== Protein Tmem194 (Tmem194) in Rattus norvegicus [M0R7R7] ==

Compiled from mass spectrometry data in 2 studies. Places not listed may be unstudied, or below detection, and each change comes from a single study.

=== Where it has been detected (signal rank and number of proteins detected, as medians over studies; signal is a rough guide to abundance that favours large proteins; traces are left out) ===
R28 cells — rank 2600 of 4200 (1 study)

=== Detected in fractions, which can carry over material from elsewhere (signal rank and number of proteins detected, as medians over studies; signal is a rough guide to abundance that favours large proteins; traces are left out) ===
L6 myoblasts, membranes — rank 1400 of 6200 (1 study)

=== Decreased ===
membrane-enriched fraction of rat L6 myoblast cell line differentiated into myotubes; 3 days of differentiation vs undifferentiated myoblasts: 1.8x (n=3)
membrane-enriched fraction of rat L6 myoblast cell line differentiated into myotubes; 7-day myotubes vs undifferentiated myoblasts: 2.2x (n=3)